## PE O-18:0_22:3

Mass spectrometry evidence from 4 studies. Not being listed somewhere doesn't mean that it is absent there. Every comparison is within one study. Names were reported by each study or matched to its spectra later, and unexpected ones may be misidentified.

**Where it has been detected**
A549 cells (Homo sapiens) [1 study]
A549 cells (Homo sapiens with Rickettsia parkeri) [1 study]
MIA PaCa-2 cells (Homo sapiens) [1 study]
bone marrow-derived macrophages (Mus musculus) [1 study]
blood plasma (Rattus norvegicus) [1 study]